Proteome of mouse late 2-cell embryos [1-248 of 2240]

Late 2-cell embryos were collected about 46–48 hours after hCG from C57BL/6J females crossed with PWK/PhJ males, freed of the zona pellucida and analysed whole by label-free mass spectrometry. In the mouse, the major wave of zygotic genome activation happens at the 2-cell stage, but newly made proteins take time to build up against the large maternal stock.

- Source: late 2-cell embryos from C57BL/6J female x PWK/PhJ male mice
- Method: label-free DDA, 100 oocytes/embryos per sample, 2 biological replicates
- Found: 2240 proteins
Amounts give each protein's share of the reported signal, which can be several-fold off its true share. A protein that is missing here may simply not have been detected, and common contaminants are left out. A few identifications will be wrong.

gene	share (%)
Padi6	13
Ldhb	12
Uchl1	3.4
Nlrp14	3
Nlrp5	2.6
Tle6	2.2
Actg1	1.8
Dnmt1	1.7
Uhrf1	1.5
Khdc3	1.5
Hspa8	1.4
Prdx1	1.3
Hsp90aa1	1.3
Skp1	1.2
Pkm	1.2
Hsp90b1	1.2
Tuba1c	1.1
Tubb4b/Tubb4a	1
Ywhaz	0.99
Pla2g4c	0.98
Tuba1b	0.85
Hspa5	0.81
Zbed3	0.76
Eef1a1	0.68
Pebp1	0.61
G6pdx	0.58
Bpgm	0.57
Spin1	0.57
Pdia3	0.55
Prdx2	0.55
Npm2	0.54
Nlrp4f	0.53
Pecr	0.5
Gapdh	0.49
Aldh9a1	0.44
Rps27a	0.44
Nudt5	0.43
Hspd1	0.42
Ooep	0.42
Cltc	0.39
Gyg1	0.36
Aldh2	0.35
Sod1	0.34
Gdpd1	0.34
Rdx	0.33
Oas1c	0.33
Gdi2	0.32
Cfl1	0.31
Aldh7a1	0.31
Ckb	0.31
Akr1b1	0.3
Cryl1	0.27
Atp5f1b	0.26
Uba1	0.26
Mvp	0.26
Aldoa	0.26
Calr	0.25
Ube2d3	0.24
Aass	0.24
Ywhae	0.24
Ddb1	0.23
Nlrp9b	0.23
Mtmr14	0.23
Cul1	0.23
Nsf	0.22
Vcp	0.22
Mdh2	0.21
Lcp1	0.21
Ywhaq	0.21
Tubb2b	0.2
Anxa7	0.2
Cand1	0.2
Eef2	0.19
Akr1a1	0.18
Stip1	0.18
Oas1d	0.18
Hspe1	0.18
Prdx4	0.17
Pfn1	0.17
P4hb	0.16
Plaa	0.16
Adss2	0.16
Atp5f1a	0.15
Bcl2l10	0.15
Kpnb1	0.15
Flnb	0.15
Eno1	0.15
Pdcd6ip	0.15
Myh9	0.14
Paox	0.14
Hspa4	0.14
Hsph1	0.14
Ecpas	0.14
Hsp90ab1	0.13
Ldhc	0.13
Ywhag	0.13
Gstm5	0.13
St13	0.12
Ppia	0.12
Anxa6	0.12
Acat1	0.12
Rufy1	0.12
Acta1/Actc1/Actg2/…	0.11
Hspa9	0.11
Canx	0.11
Ogdh	0.11
Actc1/Acta1/Actg2/…	0.11
Pdia6	0.11
Rab14	0.11
Apeh	0.11
Tubb5	0.1
Nap1l4	0.1
Dld	0.099
Gpi	0.097
Uba6	0.095
Nudc	0.094
Cct8	0.094
Nlrp4a	0.092
Cct2	0.092
Prdx5	0.091
Arhgdia	0.091
Rab1a	0.09
Immt	0.09
Slc25a5	0.089
Cct5	0.088
Mif	0.088
Cfl2	0.087
Gda	0.087
Ddx19a	0.086
Wdr1	0.086
Pdia4	0.086
Ube2k	0.086
Cops4	0.085
Fabp5	0.085
Glrx	0.085
Dync1h1	0.085
Calm3/Calm2/Calm1	0.084
Tbc1d15	0.084
Gmds	0.084
Tpt1	0.084
Actn4	0.083
Carhsp1	0.083
Ipo5	0.081
Eloc	0.081
Marchf5	0.08
Vapa	0.08
Bub1b	0.08
Thop1	0.079
Rab7a	0.079
Eif4a1	0.079
Otub1	0.079
Miox	0.078
Rnf114	0.078
Eea1	0.077
Ap1b1	0.074
Tcp1	0.074
Akap12	0.073
Slc25a31	0.073
Sugt1	0.073
Hyou1	0.073
Usp9x	0.072
Ran	0.071
Tkt	0.07
Vdac3	0.069
Pcna	0.068
Tomm34	0.067
Mecr	0.067
Txnrd1	0.067
Psmd5	0.067
Eif5a	0.066
Rab11b	0.066
Pgk1	0.066
Tpi1	0.066
Acox3	0.065
Cct3	0.065
Dnm1l	0.065
Cct6a	0.064
Rab2a	0.064
Dnaja2	0.062
Lonp1	0.061
Arg2	0.061
Ipo8	0.061
Cct7	0.061
Tpd52	0.06
Atp2a2	0.059
Ywhab	0.059
Kbtbd8	0.059
Afg3l2	0.058
Cct4	0.058
Gstp1/Gstp2	0.057
Cse1l	0.057
Dlst	0.057
Pgs1	0.056
Tmem14c	0.056
Pls1	0.056
Ahsa1	0.055
Idh3a	0.053
Ada	0.053
Tuba3a	0.053
Ak2	0.053
Phb1	0.053
Dstn	0.052
Copb1	0.052
Fbp1	0.052
Cyb5r3	0.051
Kpna2	0.05
Ggct	0.05
Myh11	0.05
Cox4i1	0.049
Tubb6	0.049
Fbxw15	0.049
Zp3	0.049
Pcbp1	0.048
Cops2	0.048
Cul4b	0.047
Ppa1	0.047
Park7	0.046
Arf5	0.046
Mdh1	0.046
Rhpn2	0.046
Fh	0.046
Copa	0.045
Ppp2r1a	0.045
Akr7a2	0.045
Zp2	0.045
Nlrp4b	0.045
Tuba4a	0.044
Nipsnap2	0.044
Pitrm1	0.044
Txndc5	0.044
Naca	0.044
Dppa5a	0.044
Cops6	0.042
Cops3	0.042
Atp6v1a	0.042
Gnpda2	0.041
Cs	0.041
Fahd2a	0.041
Eef1g	0.041
Rad23b	0.041
Atox1	0.04
Gps1	0.04
Dnaja4	0.04
Ak4	0.04
Dynll2	0.04
Nlrp9a	0.039
Vdac2	0.038
Tcl1a	0.038

The most abundant proteins are still maternal stores such as PADI6, NLRP14, NLRP5, TLE6, KHDC3, ZBED3 and OOEP. DNMT1, UHRF1 and spindlin-1 are also high. KIT, the receptor for stem cell factor, is detected at a low level.